## GSTL6 (Lambda class glutathione S-transferase), Glycine max

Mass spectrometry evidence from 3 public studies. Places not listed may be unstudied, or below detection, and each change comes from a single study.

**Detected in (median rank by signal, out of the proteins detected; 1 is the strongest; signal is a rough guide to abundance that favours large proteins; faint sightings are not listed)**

  tempeh (microbial community with Glycine max); no. 410 of 1100 (1 study)
  tofu; no. 710 of 1300 (1 study)
  leaf; no. 2300 of 7200 (1 study)

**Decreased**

  leaves of soybean plants (Glycine max); Tetranychus urticae infestation (21 days) vs not infested: quantified only in control 21 days (n=3)